Title: SF3B3 (Splicing factor 3B subunit 3), Equus caballus

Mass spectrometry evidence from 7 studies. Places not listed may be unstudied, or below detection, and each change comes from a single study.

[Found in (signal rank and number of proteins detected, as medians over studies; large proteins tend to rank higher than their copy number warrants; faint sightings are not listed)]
myofibroblasts [rank 440 of 3200 (1 study)]
deep digital flexor tendon [rank 1100 of 3900 (1 study)]
common digital extensor tendon [rank 1100 of 3800 (1 study)]
endometrium [rank 800 of 2000 (1 study)]
superficial digital flexor tendon [rank 1200 of 4600 (1 study)]
dental pulp [rank 570 of 880 (1 study)]
articular cartilage [rank 1400 of 3000 (1 study)]
right atrium [rank 1700 of 3900 (2 studies, 1100 to 2400)]
left atrium [rank 1800 of 3800 (2 studies, 1300 to 2300)]
right ventricle [rank 2300 of 4600 (1 study)]
left ventricle [rank 2200 of 3600 (2 studies, 1700 to 2600)]